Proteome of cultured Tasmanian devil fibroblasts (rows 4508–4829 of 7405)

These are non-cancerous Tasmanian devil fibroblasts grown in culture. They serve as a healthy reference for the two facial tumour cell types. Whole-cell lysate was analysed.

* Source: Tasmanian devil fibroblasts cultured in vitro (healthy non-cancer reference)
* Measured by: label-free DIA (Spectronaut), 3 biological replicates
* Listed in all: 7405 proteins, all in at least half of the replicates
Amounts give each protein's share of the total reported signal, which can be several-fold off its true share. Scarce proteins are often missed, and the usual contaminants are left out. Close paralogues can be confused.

gene_name	protein_id	protein_name	amount (ppm)	seen_in
PROS1	G3VPA2	Uncharacterized protein	11	3/3
SLC25A32	G3VVL1	Solute carrier family 25 member 32	11	3/3
BLOC1S1	A0A7N4PWJ0	Biogenesis of lysosome-related organelles complex 1 subunit 1	11	3/3
ORC4	A0A7N4PF70	Origin recognition complex subunit 4	11	3/3
MBTPS2	G3WF73	Membrane-bound transcription factor site-2 protease	11	3/3
PARS2	A0A7N4PZX1	proline--tRNA ligase	11	3/3
TWSG1	A0A7N4NND1	Twisted gastrulation BMP signaling modulator 1	11	3/3
TMTC4	G3WJV2	dolichyl-phosphate-mannose--protein mannosyltransferase	11	3/3
S1PR2	A0A7N4PXK2	Sphingosine-1-phosphate receptor 2	11	3/3
TBC1D5	G3WCI3	TBC1 domain family member 5	11	3/3
SMARCD2	A0A7N4NJ18	SWI/SNF related, matrix associated, actin dependent regulator of chromatin, subfamily d, member 2	11	3/3
TACC3	G3WKQ3	Transforming acidic coiled-coil-containing protein C-terminal domain-containing protein	11	3/3
HSDL1	G3WG30	Hydroxysteroid dehydrogenase like 1	11	3/3
EBAG9	A0A7N4PNU4	Receptor-binding cancer antigen expressed on SiSo cells	11	3/3
ARID1B	A0A7N4PQS3	AT-rich interaction domain 1B	11	3/3
DCP2	G3VD87	Nudix hydrolase domain-containing protein	11	3/3
TUT7	A0A7N4PUT3	RNA uridylyltransferase	11	3/3
BECN1	A0A7N4NUN5	Beclin-1	11	3/3
KIFAP3	G3WEX1	Kinesin associated protein 3	11	3/3
PPP4R4	G3W837	Protein phosphatase 4 regulatory subunit 4	11	3/3
HPS6	A0A7N4V503	HPS6 biogenesis of lysosomal organelles complex 2 subunit 3	11	3/3
A0A7N4P068	A0A7N4P068	Golgin subfamily A member 7/ERF4 domain-containing protein	11	3/3
LOC100913817	A0A7N4P2M1	Dehydrogenase/reductase SDR family member 4	11	3/3
A0A7N4NUI8	A0A7N4NUI8	ENT domain-containing protein	11	3/3
CC2D1A	G3W9K7	Coiled-coil and C2 domain containing 1A	11	3/3
PPP1R12B	A0A7N4NWI5	cGMP-dependent protein kinase interacting domain-containing protein	11	3/3
LOC116419208	G3VN39	Solute carrier family 11 member 1	11	3/3
MAX	A0A7N4NQB8	MYC associated factor X	11	3/3
NOB1	G3WRR8	RNA-binding protein NOB1	11	3/3
TRIM59	A0A7N4NJH0	Tripartite motif containing 59	11	3/3
DNAJB14	G3VUI5	DnaJ heat shock protein family (Hsp40) member B14	11	3/3
PTGS2	G3WUE4	Prostaglandin-endoperoxide synthase 2	11	3/3
DDHD2	A0A7N4NK98	DDHD domain containing 2	11	3/3
TOX4	G3W4A0	TOX high mobility group box family member 4	11	3/3
AVEN	A0A7N4P510	Apoptosis and caspase activation inhibitor	11	3/3
FUCA2	G3WL20	Alpha-L-fucosidase	11	3/3
YEATS4	A0A7N4P863	YEATS domain containing 4	11	3/3
A0A7N4V6W6	A0A7N4V6W6	Tetraspanin	11	3/3
ISY1	A0A7N4PQP4	ISY1 splicing factor homolog	11	3/3
INTS8	G3WZT1	Integrator complex subunit 8	11	3/3
FER	A0A7N4PG34	Tyrosine-protein kinase	11	3/3
PIEZO1	G3VZT6	Piezo-type mechanosensitive ion channel component	11	3/3
ABCG2	G3VHT9	ATP binding cassette subfamily G member 2 (Junior blood group)	11	3/3
UAP1L1	G3W9R6	UDP-N-acetylglucosamine pyrophosphorylase 1 like 1	11	3/3
MANEA	G3W8H7	Mannosidase endo-alpha	11	3/3
RALBP1	A0A7N4UZ98	RalA binding protein 1	11	3/3
TXNIP	G3X2Y5	Thioredoxin interacting protein	11	3/3
AP4S1	A0A7N4PS95	AP complex subunit sigma	11	3/3
G3WKP0	G3WKP0	Protein phosphatase 1 regulatory subunit 12B	11	3/3
KIF1C	G3VFP0	Kinesin motor domain-containing protein	11	3/3
ARID4A	G3X0R9	AT-rich interaction domain 4A	11	3/3
KLF13	A0A7N4PX51	Kruppel like factor 13	11	3/3
SAMD4B	A0A7N4PLF6	Sterile alpha motif domain containing 4B	11	3/3
HMGCL	A0A7N4NJG8	Hydroxymethylglutaryl-CoA lyase, mitochondrial	11	3/3
NEMP1	G3VTU1	Nuclear envelope integral membrane protein 1	11	3/3
C17orf75	A0A7N4NKU9	Chromosome 17 open reading frame 75	11	3/3
DDX52	G3WLV5	ATP-dependent RNA helicase	11	3/3
L3MBTL3	G3WZ47	L3MBTL histone methyl-lysine binding protein 3	11	3/3
CDC16	G3W8J5	Cell division cycle 16	11	3/3
SYNGR1	A0A7N4PT41	Synaptogyrin	11	3/3
SLC35C2	G3W721	Solute carrier family 35 member C2	11	3/3
SLBP	A0A7N4PW06	Stem-loop binding protein	11	3/3
YTHDF1	G3W9R7	YTH domain-containing family protein	11	3/3
IFI35	G3WF84	NID domain-containing protein	11	3/3
PWP1	G3WU06	PWP1 homolog, endonuclein	11	3/3
EXOSC10	G3WKH7	Exosome component 10	11	3/3
LAD1	A0A7N4PA87	Ladinin 1	11	3/3
BCS1L	A0A7N4NZE8	Mitochondrial chaperone BCS1	11	3/3
SNTB1	A0A7N4V6Q8	Syntrophin beta 1	11	3/3
A0A7N4PIJ3	A0A7N4PIJ3	DUF1977 domain-containing protein	11	3/3
CWC27	G3VDF3	CWC27 spliceosome associated cyclophilin	11	3/3
A0A7N4NVA0	A0A7N4NVA0	HIG1 domain-containing protein	11	3/3
IMPDH	G3WXU5	Inosine-5'-monophosphate dehydrogenase	11	3/3
FAM193A	A0A7N4NGD3	Family with sequence similarity 193 member A	11	3/3
YTHDC2	G3VK26	RNA helicase	11	3/3
MTRES1	G3WR39	Mitochondrial transcription rescue factor 1	10	3/3
MIDEAS	A0A7N4PZV7	Mitotic deacetylase associated SANT domain protein	10	3/3
LIMK2	A0A7N4PHZ8	LIM domain kinase 2	10	3/3
ZFX	G3VR98	C2H2-type domain-containing protein	10	3/3
YTHDC1	G3VI61	YTH domain-containing family protein	10	3/3
VCPIP1	G3W8T0	ubiquitinyl hydrolase 1	10	3/3
EED	A0A7N4PPQ3	Embryonic ectoderm development	10	3/3
A0A7N4P7M5	A0A7N4P7M5	FHA domain-containing protein	10	3/3
TSKU	A0A7N4P632	Tsukushi, small leucine rich proteoglycan	10	3/3
NME4	A0A7N4P9E2	Nucleoside diphosphate kinase	10	3/3
PRIM1	G3VKA9	DNA primase	10	3/3
CNOT6L	G3VUY2	poly(A)-specific ribonuclease	10	3/3
UPF3B	G3W3H2	UPF3B regulator of nonsense mediated mRNA decay	10	3/3
PRKD3	G3W6V1	Serine/threonine-protein kinase	10	3/3
GBE1	A0A7N4PED9	Glycosyl hydrolase family 13 catalytic domain-containing protein	10	3/3
TCTN1	G3WLC6	Tectonic family member 1	10	3/3
MED16	G3WLN9	Mediator of RNA polymerase II transcription subunit 16	10	3/3
SLC25A44	A0A7N4NRQ4	Solute carrier family 25 member 44	10	3/3
DHRS7B	A0A7N4PRJ1	Dehydrogenase/reductase 7B	10	3/3
GPATCH8	A0A7N4PYC5	G-patch domain containing 8	10	3/3
SSNA1	A0A7N4NMI0	SS nuclear autoantigen 1	10	3/3
MALT1	G3WQQ9	MALT1 paracaspase	10	2/3
UST	A0A7N4PPT6	Uronyl 2-sulfotransferase	10	3/3
SENP3	G3WT25	SUMO specific peptidase 3	10	3/3
DGAT1	A0A7N4NK93	O-acyltransferase	10	3/3
HSCB	A0A7N4PV44	HscB mitochondrial iron-sulfur cluster cochaperone	10	3/3
LSM7	A0A7N4P8X7	LSM7 homolog, U6 small nuclear RNA and mRNA degradation associated	10	3/3
ITGB4	G3WZZ0	Integrin beta	10	3/3
FBLIM1	A0A7N4V7A0	Filamin binding LIM protein 1	10	3/3
STAT6	A0A7N4PES8	Signal transducer and activator of transcription	10	3/3
MARK1	A0A7N4V6S6	non-specific serine/threonine protein kinase	10	3/3
BCAT2	G3VRI2	Branched-chain-amino-acid aminotransferase	10	3/3
CASP7	G3WUJ7	Caspase 7	10	3/3
KDM4B	A0A7N4PX96	[histone H3]-trimethyl-L-lysine(9) demethylase	10	3/3
PNPLA2	A0A7N4NI59	Patatin like phospholipase domain containing 2	10	3/3
PABIR2	G3WB29	PABIR family member 2	10	3/3
NOA1	A0A7N4P641	Nitric oxide associated 1	10	3/3
TBC1D22B	A0A7N4NGA8	TBC1 domain family member 22B	10	3/3
RAMAC	A0A7N4NY78	RNA guanine-7 methyltransferase activating subunit	10	3/3
C12orf4	A0A7N4PDQ9	Chromosome 12 open reading frame 4	10	3/3
AKAP13	A0A7N4NTI9	A-kinase anchoring protein 13	10	3/3
SCAF11	G3W840	SR-related CTD associated factor 11	10	3/3
MYO9A	G3WES9	Myosin IXA	10	3/3
CTNNA2	A0A7N4PPK0	Catenin alpha-2	10	3/3
UBE2J1	A0A7N4UYL4	Ubiquitin conjugating enzyme E2 J1	10	3/3
RFX2	G3VU22	Regulatory factor X2	10	3/3
INTS2	A0A7N4PUH7	Integrator complex subunit 2	10	3/3
SLC35C1	A0A7N4PIN4	Solute carrier family 35 member C1	10	3/3
CDK19	G3VI63	Cyclin dependent kinase 19	10	3/3
G3VDX5	G3VDX5	Uncharacterized protein	10	3/3
FXN	A0A7N4NQC6	Frataxin, mitochondrial	10	3/3
STX2	A0A7N4UYZ9	Syntaxin 2	10	3/3
A0A7N4PSL0	A0A7N4PSL0	Uncharacterized protein	10	3/3
GRB10	A0A7N4PAT9	Growth factor receptor bound protein 10	10	3/3
ERCC2	A0A7N4V771	General transcription and DNA repair factor IIH helicase subunit XPD	10	3/3
HDAC5	A0A7N4PFN0	Histone deacetylase	10	3/3
MICAL2	A0A7N4NX84	F-actin monooxygenase	10	3/3
SNX33	A0A7N4NNU9	Sorting nexin	10	3/3
LOC100934407	G3VM36	NADP-retinol dehydrogenase	10	3/3
CALHM5	A0A7N4V576	Calcium homeostasis modulator family member 5	10	3/3
TGFBR2	A0A7N4PQI9	TGF-beta receptor type-2	10	3/3
NMI	G3X270	N-myc and STAT interactor	10	3/3
TASOR	A0A7N4PX54	Transcription activation suppressor	10	3/3
LIX1L	A0A7N4NRY7	Limb and CNS expressed 1 like	10	3/3
CMC1	A0A7N4NGF4	COX assembly mitochondrial protein	10	3/3
PARP2	G3WJE9	Poly [ADP-ribose] polymerase	10	3/3
MTFR1L	A0A7N4PC48	Mitochondrial fission regulator	10	3/3
SRL	G3WE47	Sarcalumenin	10	3/3
BNIP3L	A0A7N4PFM9	BCL2 interacting protein 3 like	10	3/3
A0A7N4NUE2	A0A7N4NUE2	LYR motif-containing protein 9	10	3/3
DYRK1A	A0A7N4Q1N1	dual-specificity kinase	10	3/3
NEO1	G3WY99	Neogenin 1	10	3/3
PHIP	G3W5F5	Pleckstrin homology domain interacting protein	10	3/3
TMEM256	A0A7N4NMN2	Transmembrane protein 256	10	3/3
FRAS1	G3VP09	VWFC domain-containing protein	10	3/3
ARMH3	G3VSN8	Armadillo like helical domain containing 3	10	3/3
ACY1	G3VXW2	N-acyl-aliphatic-L-amino acid amidohydrolase	10	3/3
PAF1	A0A7N4NSB1	RNA polymerase II-associated factor 1 homolog	10	3/3
MKRN2	G3WBT1	RING-type E3 ubiquitin transferase	10	3/3
INSR	A0A7N4V449	Tyrosine-protein kinase receptor	10	3/3
MRPL48	G3WMB1	Mitochondrial ribosomal protein L48	10	3/3
APIP	G3WDH7	Methylthioribulose-1-phosphate dehydratase	10	3/3
MRPL42	A0A7N4NMD4	Large ribosomal subunit protein mL42	10	3/3
LOC100934456	A0A7N4PS13	AIG1-type G domain-containing protein	10	3/3
ZNF407	G3WBK6	Zinc finger protein 407	10	3/3
G3WUQ9	G3WUQ9	Small integral membrane protein 11	10	3/3
LOC100935065	A0A7N4PP84	Prefoldin subunit 3	10	3/3
NFIX	G3WNJ2	Nuclear factor 1	10	3/3
PARP16	A0A7N4PSB3	Poly [ADP-ribose] polymerase	10	3/3
PHOSPHO1	A0A7N4NWJ2	Phosphoethanolamine/phosphocholine phosphatase 1	10	3/3
DUSP23	A0A7N4V5L9	Dual specificity phosphatase 23	10	3/3
ZNF462	G3W263	Zinc finger protein 462	10	3/3
MRPS14	A0A7N4V557	Mitochondrial ribosomal protein S14	10	3/3
HDHD3	A0A7N4UY69	Haloacid dehalogenase-like hydrolase domain-containing protein 3	10	3/3
COMMD8	G3VTX3	COMM domain-containing protein	10	3/3
ARFRP1	A0A7N4NYN3	ADP ribosylation factor related protein 1	10	3/3
MED20	A0A7N4P6Q5	Mediator of RNA polymerase II transcription subunit 20	10	3/3
ATG16L1	A0A7N4P1V4	Autophagy related 16 like 1	10	3/3
MAD2L1BP	A0A7N4NLC6	MAD2L1 binding protein	10	3/3
PPP1R11	A0A7N4PZ39	E3 ubiquitin-protein ligase PPP1R11	10	3/3
TPX2	G3WJN3	TPX2 microtubule nucleation factor	10	3/3
ITGA8	G3WIG1	Integrin subunit alpha 8	10	3/3
ZBTB7A	A0A7N4NQ93	Zinc finger and BTB domain containing 7A	10	3/3
TMEM164	A0A7N4NY87	Transmembrane protein 164	9.9	3/3
POLR3F	G3X173	DNA-directed RNA polymerase III subunit RPC6	9.9	3/3
NDUFAF1	A0A7N4P8M3	Complex I intermediate-associated protein 30, mitochondrial	9.9	3/3
RGP1	A0A7N4NKU4	RGP1 homolog, RAB6A GEF complex partner 1	9.9	3/3
TKFC	G3WE93	Triokinase/FMN cyclase	9.9	3/3
POLR2J	A0A7N4PP69	DNA-directed RNA polymerase RBP11-like dimerisation domain-containing protein	9.9	3/3
RPRD2	A0A7N4NXL7	Regulation of nuclear pre-mRNA domain containing 2	9.9	3/3
GTF3C4	G3X3J4	General transcription factor IIIC subunit 4	9.9	3/3
GPX7	A0A7N4UY01	Glutathione peroxidase	9.9	3/3
RETREG3	A0A7N4NXY3	Reticulophagy regulator family member 3	9.9	3/3
TAOK3	A0A7N4NSY2	TAO kinase 3	9.9	3/3
SLC7A8	A0A7N4PAK1	Solute carrier family 7 member 8	9.9	3/3
FAM76B	A0A7N4NSA1	Family with sequence similarity 76 member B	9.9	3/3
ACSM3	A0A7N4PLG7	Acyl-CoA synthetase medium chain family member 3	9.9	3/3
NPRL3	A0A7N4PP22	GATOR complex protein NPRL3	9.9	3/3
INPP5A	G3VG30	inositol-polyphosphate 5-phosphatase	9.9	3/3
NCK2	A0A7N4Q1G0	Cytoplasmic protein	9.9	3/3
ARNT	A0A7N4P0M4	Aryl hydrocarbon receptor nuclear translocator	9.9	3/3
MAN1C1	A0A7N4PWB4	alpha-1,2-Mannosidase	9.9	3/3
SNX8	G3WX65	Sorting nexin 8	9.8	3/3
MTM1	A0A7N4P9Q0	Phosphatidylinositol-3,5-bisphosphate 3-phosphatase	9.8	3/3
ZBTB20	G3W795	Zinc finger and BTB domain containing 20	9.8	3/3
OGFOD2	A0A7N4PGS9	2-oxoglutarate and iron dependent oxygenase domain containing 2	9.8	3/3
MYO5C	G3WYP4	Myosin VC	9.8	3/3
CHST2	A0A7N4P6T1	Sulfotransferase	9.8	3/3
RALGAPB	G3WWC9	Rap-GAP domain-containing protein	9.8	3/3
KCMF1	A0A7N4PCN1	E3 ubiquitin-protein ligase KCMF1	9.8	3/3
CNTN1	A0A7N4NQF2	Contactin-1	9.8	3/3
MRPL28	G3W029	Large ribosomal subunit protein bL28m	9.8	3/3
A0A7N4PW58	A0A7N4PW58	Enoyl-CoA hydratase 1	9.8	3/3
HELZ2	G3X176	C3H1-type domain-containing protein	9.8	3/3
YIF1B	A0A7N4PRV0	Protein YIF1	9.8	3/3
PLAU	G3W3Y6	Plasminogen activator, urokinase	9.8	3/3
CHAF1B	G3VV11	Chromatin assembly factor 1 subunit B	9.7	3/3
IAH1	G3VXB7	Isoamyl acetate-hydrolyzing esterase 1 homolog	9.7	3/3
CENPF	A0A7N4PKU3	Centromere protein F	9.7	3/3
A0A7N4NZK2	A0A7N4NZK2	Dystonin	9.7	3/3
BORCS5	A0A7N4V5G1	BLOC-1-related complex subunit 5	9.7	3/3
LOC116422890	A0A7N4NML3	Protein phosphatase 1 regulatory subunit 37	9.7	3/3
CDCA8	A0A7N4P603	Cell division cycle associated 8	9.7	3/3
CIAO2B	A0A7N4NGD7	Cytosolic iron-sulfur assembly component 2B	9.7	3/3
XPO6	G3WLI9	Exportin 6	9.7	3/3
MIF4GD	G3X281	MIF4G domain containing	9.7	3/3
ANKRD46	A0A7N4NVM5	Ankyrin repeat domain 46	9.7	3/3
KMT2C	G3WEK5	[histone H3]-lysine(4) N-methyltransferase	9.7	3/3
KIF20A	G3WB16	Kinesin-like protein	9.7	3/3
WDR33	G3VMP6	Uncharacterized protein	9.7	3/3
COX20	A0A7N4PH85	Cytochrome c oxidase assembly protein COX20, mitochondrial	9.7	3/3
TAPT1	A0A7N4PDA6	Transmembrane anterior posterior transformation 1	9.7	3/3
SS18	G3WXK2	SS18 subunit of BAF chromatin remodeling complex	9.6	3/3
PBK	G3X202	PDZ binding kinase	9.6	3/3
DMAP1	G3VMC9	DNA methyltransferase 1 associated protein 1	9.6	3/3
PRPF39	A0A7N4NM69	Pre-mRNA processing factor 39	9.6	3/3
CCN1	G3WHV5	Cellular communication network factor 1	9.6	3/3
SVIL	A0A7N4PEZ6	HP domain-containing protein	9.6	3/3
LYN	G3WDZ1	Tyrosine-protein kinase	9.6	3/3
CBX4	A0A7N4PR22	Chromobox 4	9.6	2/3
ECHDC3	G3VI96	Enoyl-CoA hydratase domain containing 3	9.6	3/3
NDUFS6	A0A7N4PDC1	NADH:ubiquinone oxidoreductase subunit S6	9.6	3/3
MED12	G3VHR1	Mediator complex subunit 12	9.6	3/3
ORMDL3	A0A7N4NHJ2	ORMDL sphingolipid biosynthesis regulator 3	9.6	3/3
MRPS21	A0A7N4PKJ8	Mitochondrial ribosomal protein S21	9.6	3/3
SMARCD1	A0A7N4NQ84	SWI/SNF related, matrix associated, actin dependent regulator of chromatin, subfamily d, member 1	9.6	3/3
LOC100935108	G3VZI7	Acyl-CoA dehydrogenase family member 11	9.6	3/3
SLC17A5	A0A7N4PHP1	Solute carrier family 17 member 5	9.6	3/3
CADM4	G3VP90	Cell adhesion molecule 4	9.6	3/3
VPS37C	A0A7N4PAF2	VPS37C subunit of ESCRT-I	9.6	3/3
MRPL45	A0A7N4Q258	Tim44-like domain-containing protein	9.6	3/3
MOSPD2	G3VZY5	Motile sperm domain containing 2	9.6	3/3
SMG1	A0A7N4V7G2	non-specific serine/threonine protein kinase	9.6	3/3
MIGA2	A0A7N4P382	Mitoguardin 2	9.6	3/3
ANAPC15	G3VII4	Anaphase promoting complex subunit 15	9.6	3/3
HDDC2	A0A7N4NZA7	5'-deoxynucleotidase HDDC2	9.6	3/3
LOC100916273	G3VSS0	Ig-like domain-containing protein	9.6	3/3
SNAP47	G3W5G1	Synaptosomal-associated protein 47	9.6	3/3
RCOR3	A0A7N4P3K1	REST corepressor 3	9.6	3/3
FUNDC1	A0A7N4NVT9	FUN14 domain containing 1	9.5	3/3
RBM15B	G3WBM4	RNA binding motif protein 15B	9.5	3/3
PDCL	A0A7N4V0Y6	Phosducin like	9.5	3/3
WDR4	G3WVB1	WD repeat domain 4	9.5	3/3
FRYL	A0A7N4PLY9	FRY like transcription coactivator	9.5	3/3
SECISBP2	G3VUI9	SECIS binding protein 2	9.5	3/3
BFAR	G3W5S2	Bifunctional apoptosis regulator	9.5	3/3
PGBD1	G3VPU6	SCAN box domain-containing protein	9.5	3/3
ATAD2B	G3VVJ8	ATPase family AAA domain containing 2B	9.5	3/3
ANTKMT	A0A7N4PLC8	Adenine nucleotide translocase lysine methyltransferase	9.5	3/3
KBTBD8	A0A7N4NZV6	Kelch repeat and BTB domain containing 8	9.5	3/3
A0A7N4PBM8	A0A7N4PBM8	Uncharacterized protein	9.5	3/3
ERAL1	G3WQF8	GTPase Era, mitochondrial	9.5	3/3
AKAP11	A0A7N4NVM2	A-kinase anchoring protein 11	9.5	3/3
ORC2	G3WHS3	Origin recognition complex subunit 2	9.5	3/3
CASP8	G3VCE6	Caspase 8	9.5	3/3
LITAF	G3WH57	Lipopolysaccharide induced TNF factor	9.5	3/3
PHF12	G3WRF2	PHD finger protein 12	9.5	3/3
NDUFAF3	G3WPQ5	NADH dehydrogenase [ubiquinone] 1 alpha subcomplex assembly factor 3	9.5	3/3
MRGPRF	A0A7N4V6C2	MAS related GPR family member F	9.5	3/3
BRAP	A0A7N4NTJ6	BRCA1 associated protein	9.5	3/3
FAM177A1	A0A7N4NK59	Family with sequence similarity 177 member A1	9.4	3/3
TEX30	A0A7N4V4I1	KANL3/Tex30 alpha/beta hydrolase-like domain-containing protein	9.4	3/3
NDUFB8	G3WRS1	NADH:ubiquinone oxidoreductase subunit B8	9.4	3/3
RANGRF	A0A7N4P0K4	RAN guanine nucleotide release factor	9.4	3/3
POLB	G3X095	DNA polymerase	9.4	3/3
KATNB1	A0A7N4P907	Katanin p80 WD40 repeat-containing subunit B1	9.4	3/3
MAU2	G3WH54	MAU2 chromatid cohesion factor homolog	9.4	3/3
ARMC6	G3WEJ1	Armadillo repeat containing 6	9.4	3/3
ARSB	A0A7N4NMJ2	Arylsulfatase B	9.4	3/3
LYPD1	G3W471	UPAR/Ly6 domain-containing protein	9.4	3/3
ZFYVE9	G3VZ23	Zinc finger FYVE domain-containing protein	9.4	3/3
GOLM2	A0A7N4PDP8	Golgi membrane protein 2	9.4	3/3
ATRN	A0A7N4PIB2	Attractin	9.4	3/3
SLC25A35	G3WFX7	Solute carrier family 25 member 35	9.4	3/3
TMEM68	A0A7N4PV57	Transmembrane protein 68	9.3	3/3
TBC1D10A	G3VPY6	TBC1 domain family member 10A	9.3	3/3
OXR1	A0A7N4PGR8	Oxidation resistance 1	9.3	3/3
MTTP	G3W6R1	Microsomal triglyceride transfer protein large subunit	9.3	3/3
OPTN	G3WPC5	Optineurin	9.3	3/3
LOC100932920	A0A7N4PCW5	Fibronectin type-III domain-containing protein	9.3	3/3
GSTZ1	A0A7N4Q160	maleylacetoacetate isomerase	9.3	3/3
JMY	G3WN26	Junction mediating and regulatory protein, p53 cofactor	9.3	3/3
USP15	G3WIA5	Ubiquitin carboxyl-terminal hydrolase	9.3	3/3
PHC3	A0A7N4NLD9	Polyhomeotic homolog 3	9.3	3/3
DEDD	A0A7N4PMA4	Death effector domain containing	9.3	3/3
BRAF	G3WTV7	non-specific serine/threonine protein kinase	9.3	3/3
NEDD4	G3VRS9	HECT-type E3 ubiquitin transferase	9.3	3/3
TMEM222	A0A7N4PYG8	Transmembrane protein 222	9.3	3/3
RUNX1	G3WPP2	Runt-related transcription factor	9.3	3/3
COA7	A0A7N4V087	Cytochrome c oxidase assembly factor 7	9.3	3/3
A0A7N4PTF7	A0A7N4PTF7	Centrosomal protein 250	9.3	2/3
CTH	G3WDG1	Cystathionine gamma-lyase	9.3	3/3
A0A7N4P176	A0A7N4P176	Microtubule associated protein 1A	9.3	3/3
CLN8	G3WZ61	CLN8 transmembrane ER and ERGIC protein	9.3	3/3
COL7A1	G3WCB9	Collagen type VII alpha 1 chain	9.3	3/3
TDRD9	A0A7N4Q235	Tudor domain containing 9	9.2	3/3
METTL7A	A0A7N4NJ48	Methyltransferase like 7A	9.2	3/3
EFR3A	A0A7N4PZ65	EFR3 homolog A	9.2	3/3
UBXN6	A0A7N4PWJ3	UBX domain protein 6	9.2	3/3
B3GALT6	A0A7N4PB10	Hexosyltransferase	9.2	3/3
TPCN2	G3VQB3	Two pore segment channel 2	9.2	3/3
PALM	A0A7N4NWA6	Paralemmin	9.2	3/3
BCKDK	A0A7N4V5Q8	Protein-serine/threonine kinase	9.2	3/3
UBP1	G3VU17	Grh/CP2 DB domain-containing protein	9.2	3/3
OTOA	G3W7H9	Otoancorin	9.2	3/3
LOC100925648	A0A7N4V647	Ras homolog family member G	9.2	3/3
ZFTRAF1	A0A7N4NM82	Zinc finger TRAF-type containing 1	9.2	3/3